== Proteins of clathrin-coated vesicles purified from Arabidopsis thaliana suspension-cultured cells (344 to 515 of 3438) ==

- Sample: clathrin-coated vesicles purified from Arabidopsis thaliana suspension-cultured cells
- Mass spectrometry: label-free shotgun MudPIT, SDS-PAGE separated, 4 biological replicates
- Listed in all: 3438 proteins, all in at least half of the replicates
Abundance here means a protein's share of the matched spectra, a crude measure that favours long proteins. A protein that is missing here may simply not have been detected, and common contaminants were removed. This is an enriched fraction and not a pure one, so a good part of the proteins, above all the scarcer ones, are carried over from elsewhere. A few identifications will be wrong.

- KOR (Endoglucanase 25)  0.053%, usual location: cell membrane
- UKL4 (Uridine kinase-like protein 4)  0.052%, seen in 3 of 4
- EBP1 (ERBB-3 BINDING PROTEIN 1)  0.052%, usual location: nucleus
- ACO2 (1-aminocyclopropane-1-carboxylate oxidase 2)  0.052%
- TPLATE (Protein TPLATE)  0.051%, seen in 3 of 4, usual location: cytoplasm and cytoskeleton
- YIP4B (Protein YIP4b)  0.051%, seen in 2 of 4, usual location: Golgi
- At2g19790 (AP-4 complex subunit sigma)  0.051%, usual location: Golgi and membrane
- RABD2C (Ras-related protein RABD2c)  0.05%, seen in 2 of 4, usual location: cell membrane and Golgi
- CCC1 (Cation-chloride cotransporter 1)  0.05%, seen in 3 of 4, usual location: membrane
- RPS11A (Small ribosomal subunit protein uS17z)  0.05%, usual location: cytoplasm
- NPF2.11 (Protein NRT1/ PTR FAMILY 2.11)  0.05%, usual location: cell membrane
- RABD2B (Ras-related protein RABD2b)  0.05%, usual location: Golgi
- MTP11 (Metal tolerance protein 11)  0.05%, usual location: prevacuolar compartment membrane and Golgi
- ALATS (Alanine--tRNA ligase)  0.05%, seen in 3 of 4, usual location: mitochondrion and cytoplasm
- TMN9 (Transmembrane 9 superfamily member 9)  0.049%, seen in 2 of 4, usual location: endosome membrane and Golgi
- TUBG1/TUBG2 (Tubulin gamma-1 chain)  0.049%, usual location: cytoplasm and cytoskeleton
- At1g61670 (Lung seven transmembrane receptor family protein)  0.049%
- TIF3I1 (Eukaryotic translation initiation factor 3 subunit I)  0.048%, seen in 3 of 4, usual location: cytoplasm
- AN (C-terminal binding protein AN)  0.048%, seen in 3 of 4, usual location: cytoplasm and Golgi
- CAC3 (Acetyl-coenzyme A carboxylase carboxyl transferase subunit alpha, chloroplastic)  0.048%, seen in 3 of 4, usual location: plastid and chloroplast
- RH5 (DEAD-box ATP-dependent RNA helicase 5)  0.048%, seen in 3 of 4, usual location: nucleus and nucleolus
- At1g27190 (Probable inactive receptor kinase At1g27190)  0.048%, usual location: membrane
- RPS2C (Small ribosomal subunit protein uS5x)  0.048%
- AT2G17930.1 (Phosphatidylinositol 3- and 4-kinase family protein with FAT domain)  0.048%, seen in 2 of 4
- RPL8C (Large ribosomal subunit protein uL2x)  0.047%
- RPN8A (26S proteasome non-ATPase regulatory subunit 7 homolog A)  0.047%
- RPS24A (Small ribosomal subunit protein eS24z)  0.047%, seen in 3 of 4
- ABCB4 (ABC transporter B family member 4)  0.047%, seen in 3 of 4, usual location: cell membrane
- ACA11 (Putative calcium-transporting ATPase 11, plasma membrane-type)  0.047%, seen in 2 of 4, usual location: membrane
- SEC15B (Exocyst complex component SEC15B)  0.047%, usual location: cytoplasm and cytosol
- MDH1 (Malate dehydrogenase 1, cytoplasmic)  0.046%, usual location: cytoplasm
- At5g03700 (PAN domain-containing protein At5g03700)  0.046%, usual location: membrane
- TIF3B1 (Eukaryotic translation initiation factor 3 subunit B)  0.046%, seen in 3 of 4, usual location: cytoplasm
- RPS6B (Small ribosomal subunit protein eS6y)  0.046%
- RPS15A (Small ribosomal subunit protein uS19u)  0.046%, usual location: cytoplasm
- AT5G64420.1 (DNA polymerase V family)  0.046%, seen in 3 of 4
- At1g64880 (Ribosomal protein S5 family protein)  0.045%, seen in 3 of 4
- RPS24B (Small ribosomal subunit protein eS24y)  0.045%
- SEC8 (Exocyst complex component SEC8)  0.044%, seen in 3 of 4, usual location: cytoplasm and cytosol
- TOM2A (Tobamovirus multiplication protein 2A)  0.044%, usual location: vacuole
- NFD5 (Small ribosomal subunit protein mS77 (rPPR2))  0.044%, seen in 3 of 4, usual location: mitochondrion
- CPK32 (Calcium-dependent protein kinase 32)  0.044%, usual location: nucleus and membrane
- AT1G25570.1 (Di-glucose binding protein with Leucine-rich repeat domain)  0.043%
- At3g62220 (Protein kinase superfamily protein)  0.043%
- RPL24B (Large ribosomal subunit protein eL24y)  0.043%, seen in 3 of 4, usual location: cytoplasm and nucleus
- PTI12 (PTI1-like tyrosine-protein kinase 2)  0.043%
- OSCA1.8 (Hyperosmolality-gated Ca2+ permeable channel 1.8)  0.043%, seen in 3 of 4, usual location: Golgi and cell membrane
- NOP2A (25S rRNA (cytosine-C(5))-methyltransferase NOP2A)  0.043%, seen in 3 of 4, usual location: nucleus and nucleolus
- At1g31130 (unknown protein)  0.043%
- RPL37AC (Large ribosomal subunit protein eL43y)  0.043%, seen in 3 of 4
- TUBA6 (Tubulin alpha-6 chain)  0.043%, seen in 2 of 4, usual location: cytoplasm and cytoskeleton
- At4g36750 (Probable NAD(P)H dehydrogenase (quinone) FQR1-like 2)  0.043%, usual location: cell membrane
- RPN9A (26S proteasome non-ATPase regulatory subunit 13 homolog A)  0.043%
- RABB1C (Ras-related protein RABB1c)  0.042%, usual location: cell membrane
- EXO70A1 (Exocyst complex component EXO70A1)  0.042%, seen in 3 of 4, usual location: cytoplasm and cytosol
- At5g57460 (unknown protein)  0.042%
- ABCA7 (ABC transporter A family member 7)  0.042%, seen in 3 of 4, usual location: membrane
- AHA3 (ATPase 3, plasma membrane-type)  0.042%, seen in 3 of 4, usual location: cell membrane
- RPP1A (Large ribosomal subunit protein P1w)  0.042%, seen in 3 of 4
- GCD1 (Small ribosomal subunit protein mS75)  0.042%, usual location: mitochondrion
- SEC10a (Exocyst complex component SEC10a)  0.042%, usual location: cytoplasm and cytosol
- GDI2 (Guanosine nucleotide diphosphate dissociation inhibitor 2)  0.042%
- At2g40660 (Nucleic acid-binding, OB-fold-like protein)  0.042%
- CLC-F (Chloride channel protein CLC-f)  0.042%, usual location: membrane
- RTNLB3 (Reticulon-like protein B3)  0.041%, usual location: endoplasmic reticulum and vacuole
- PATL6 (Patellin-6)  0.041%, seen in 3 of 4, usual location: membrane and cytoplasm
- BSK1 (Serine/threonine-protein kinase BSK1)  0.041%, usual location: cell membrane
- SYP21 (Syntaxin-21)  0.041%, usual location: prevacuolar compartment membrane
- RPS10B (Small ribosomal subunit protein eS10y)  0.04%, seen in 3 of 4, usual location: cytoplasm
- AT2G37970.1 (SOUL heme-binding family protein)  0.04%
- CCT8 (T-complex protein 1 subunit theta)  0.04%, seen in 3 of 4, usual location: cytoplasm
- APF1 (Aspartyl protease family protein 1)  0.04%, usual location: cell membrane
- RPL38A (Large ribosomal subunit protein eL38z/eL38y)  0.04%, seen in 3 of 4
- RPN8B (26S proteasome non-ATPase regulatory subunit 7 homolog B)  0.04%
- RH53 (DEAD-box ATP-dependent RNA helicase 53, mitochondrial)  0.04%, seen in 3 of 4, usual location: mitochondrion
- CCT4 (T-complex protein 1 subunit delta)  0.04%, seen in 3 of 4, usual location: cytoplasm
- 115646 (alpha casein, S1 CONTROL PROTEIN [115646])  0.039%
- RABA1D (Ras-related protein RABA1d)  0.039%, usual location: early endosome membrane and Golgi
- AT1G42470.1 (Patched family protein)  0.039%, seen in 3 of 4
- RABA2C (Ras-related protein RABA2c)  0.039%, usual location: endosome membrane and Golgi
- At2g07698 (ATPase, F1 complex, alpha subunit protein)  0.039%
- At5g56590 (Glucan endo-1,3-beta-glucosidase 13)  0.039%, usual location: secreted and cell wall
- AGD14 (Probable ADP-ribosylation factor GTPase-activating protein AGD14)  0.039%, seen in 3 of 4
- At1g21630 (Calcium-binding EF hand family protein)  0.039%, seen in 3 of 4
- RACK1C (Small ribosomal subunit protein RACK1x)  0.039%
- PBL5 (Probable serine/threonine-protein kinase PBL5)  0.039%, usual location: cell membrane
- RPL35A/RPL35C (Large ribosomal subunit protein uL29z)  0.039%, seen in 3 of 4
- RH20 (DEAD-box ATP-dependent RNA helicase 20)  0.039%, seen in 3 of 4, usual location: nucleus
- At1g50010 (Putative tubulin alpha-2/alpha-4 chain)  0.039%, seen in 3 of 4
- At5g11680 (FUNCTIONS IN: molecular_function unknown)  0.039%
- VHA-G1 (V-type proton ATPase subunit G1)  0.038%, seen in 3 of 4, usual location: cell membrane and vacuole
- NSF (Vesicle-fusing ATPase)  0.038%, usual location: cytoplasm
- RPN2B/RPN2A (26S proteasome non-ATPase regulatory subunit 1 homolog B)  0.038%
- LTPG11 (Non-specific lipid transfer protein GPI-anchored 11)  0.038%, usual location: cell membrane and secreted
- PIN1 (Auxin efflux carrier component 1)  0.038%, usual location: cell membrane
- At5g16120 (alpha/beta-Hydrolases superfamily protein)  0.038%
- At1g55890 (Small ribosomal subunit protein mS78 (rPPR3a))  0.038%, usual location: mitochondrion
- UGD2 (UDP-glucose 6-dehydrogenase 2)  0.038%
- CPK9 (Calcium-dependent protein kinase 9)  0.038%, usual location: cell membrane
- GRF10 (14-3-3-like protein GF14 epsilon)  0.038%, usual location: nucleus and cytoplasm
- PRA1D (PRA1 family protein D)  0.038%, seen in 3 of 4, usual location: endosome membrane
- At3g52470 (Late embryogenesis abundant (LEA) hydroxyproline-rich glycoprotein family)  0.037%
- atpB (ATP synthase subunit beta, chloroplastic)  0.037%, usual location: plastid and chloroplast
- NAT6 (Nucleobase-ascorbate transporter 6)  0.037%, usual location: membrane
- At2g03270 (DNA-binding protein, putative)  0.037%, seen in 3 of 4
- VAMP713 (Vesicle-associated membrane protein 713)  0.037%, seen in 3 of 4, usual location: vacuole and prevacuolar compartment membrane
- RPS3 (Small ribosomal subunit protein uS3m)  0.037%, seen in 3 of 4, usual location: mitochondrion
- At3g57990 (unknown protein)  0.037%, seen in 3 of 4
- PRA1B4 (PRA1 family protein B4)  0.037%, usual location: endosome membrane
- CCT1 (T-complex protein 1 subunit alpha)  0.037%, usual location: cytoplasm
- RPL6A (Large ribosomal subunit protein eL6z)  0.037%
- At1g63660 (GMP synthase (glutamine-hydrolyzing), putative / glutamine amidotransferase, putative)  0.037%
- IDH1 (Isocitrate dehydrogenase [NAD] regulatory subunit 1, mitochondrial)  0.037%, usual location: mitochondrion
- At2g26730 (Probable inactive receptor kinase At2g26730)  0.037%, seen in 3 of 4, usual location: membrane
- CSI1 (Protein CELLULOSE SYNTHASE INTERACTIVE 1)  0.036%, seen in 3 of 4, usual location: cell membrane and Golgi
- PCAP1 (Plasma membrane-associated cation-binding protein 1)  0.036%, usual location: cell membrane and cytoplasm
- At3g62370 (heme binding)  0.036%
- PAP2 (Probable inactive purple acid phosphatase 2)  0.036%, usual location: secreted
- CEQORH (Chloroplast envelope quinone oxidoreductase homolog)  0.036%, usual location: plastid and chloroplast
- TET2 (Tetraspanin-2)  0.036%, usual location: membrane
- TRN2 (Protein TORNADO 2)  0.036%, usual location: membrane
- HP30-2 (Chloroplastic import inner membrane translocase subunit HP30-2)  0.036%, usual location: mitochondrion and plastid
- CDC48A (Cell division control protein 48 homolog A)  0.036%, seen in 2 of 4, usual location: nucleus and cytoplasm
- SAHH1 (Adenosylhomocysteinase 1)  0.036%
- SEC6 (Exocyst complex component SEC6)  0.035%, seen in 3 of 4, usual location: cytoplasm and cytosol
- At3g52640/At3g52650 (Nicastrin)  0.035%, seen in 3 of 4, usual location: membrane
- RLP44 (Receptor-like protein 44)  0.035%, usual location: cell membrane
- RPP2C (Large ribosomal subunit protein P2x)  0.035%, seen in 3 of 4
- TIL (Temperature-induced lipocalin-1)  0.035%, usual location: cell membrane and cytoplasm
- PDCB4 (PLASMODESMATA CALLOSE-BINDING PROTEIN 4)  0.035%, seen in 3 of 4, usual location: cell membrane and cell junction
- GPA1 (Guanine nucleotide-binding protein alpha-1 subunit)  0.035%, usual location: cell membrane
- GSNAP (Gamma-soluble NSF attachment protein)  0.035%, usual location: membrane
- PPR336 (Small ribosomal subunit protein mS86 (rPPR1))  0.035%, usual location: mitochondrion
- FER3 (Ferritin-3, chloroplastic)  0.035%, seen in 3 of 4, usual location: plastid and chloroplast
- At2g40290 (Eukaryotic translation initiation factor 2 subunit alpha homolog)  0.035%
- At1g64330 (myosin heavy chain-related)  0.035%
- EXO84B (Exocyst complex component EXO84B)  0.034%, usual location: cytoplasm and cytosol
- NUG2 (Nuclear/nucleolar GTPase 2)  0.034%, seen in 2 of 4, usual location: nucleus and nucleolus
- At1g04170 (eukaryotic translation initiation factor 2 gamma subunit)  0.034%
- TIM44-2 (Mitochondrial import inner membrane translocase subunit TIM44-2)  0.034%, usual location: mitochondrion
- At3g03610 (ELMO/CED-12 family protein)  0.034%
- SRF1 (Protein STRUBBELIG-RECEPTOR FAMILY 1)  0.034%, usual location: membrane
- SNX2A (Sorting nexin 2A)  0.034%, seen in 3 of 4, usual location: cytoplasm and endosome membrane
- AT1G03230.1 (Eukaryotic aspartyl protease family protein)  0.034%, seen in 3 of 4
- RPS19 (Small ribosomal subunit protein uS19m)  0.034%, usual location: mitochondrion
- At1g17620 (Late embryogenesis abundant (LEA) hydroxyproline-rich glycoprotein family)  0.034%
- At2g37230 (Large ribosomal subunit protein mL102 (rPPR5))  0.034%, seen in 3 of 4, usual location: mitochondrion
- At3g23620 (Ribosome production factor 2 homolog)  0.034%, usual location: nucleus and nucleolus
- VAMP724 (Vesicle-associated membrane protein 724)  0.034%, usual location: cell membrane and early endosome membrane
- At5g15610 (Proteasome component (PCI) domain protein)  0.034%
- GRF3 (14-3-3-like protein GF14 psi)  0.033%, usual location: cytoplasm and nucleus
- RPL32A (Large ribosomal subunit protein eL32z)  0.033%, seen in 3 of 4
- TUBB8 (Tubulin beta-8 chain)  0.033%, usual location: cytoplasm and cytoskeleton
- RPL22B (Large ribosomal subunit protein eL22z)  0.033%, seen in 3 of 4
- ADK1 (Adenosine kinase 1)  0.033%
- SYP41 (Tlg2p-like protein a)  0.033%, usual location: Golgi
- AT5G13890 (Family of unknown function (DUF716))  0.033%
- At2g42710 (Ribosomal protein L1p/L10e family)  0.033%, seen in 3 of 4
- AP17 (AP-2 complex subunit sigma)  0.033%, usual location: cell membrane and membrane
- At5g67630 (P-loop containing nucleoside triphosphate hydrolases superfamily protein)  0.033%
- At1g22410 (Class-II DAHP synthetase family protein)  0.033%, seen in 3 of 4
- EIF2B (Eukaryotic translation initiation factor 2 subunit beta)  0.033%, usual location: cytoplasm and cytosol
- PBL16 (Probable serine/threonine-protein kinase PBL16)  0.033%, usual location: cell membrane
- NOP5-2 (Probable nucleolar protein 5-2)  0.033%, seen in 3 of 4, usual location: nucleus and nucleolus
- BOP1 (Ribosome biogenesis protein BOP1 homolog)  0.033%, seen in 2 of 4, usual location: nucleus and nucleolus
- AT3G55200.1 (Cleavage and polyadenylation specificity factor (CPSF) A subunit protein)  0.032%, seen in 3 of 4
- At3g51580 (unknown protein)  0.032%
- NIP1-2 (Aquaporin NIP1-2)  0.032%, usual location: membrane
- NPSN12 (Novel plant SNARE 12)  0.032%, seen in 3 of 4, usual location: membrane
- KN (Syntaxin-related protein KNOLLE)  0.032%, usual location: membrane
- SKD1 (Protein SUPPRESSOR OF K(+) TRANSPORT GROWTH DEFECT 1)  0.032%, usual location: cytoplasm and nucleus
- At3g22520 (unknown protein)  0.032%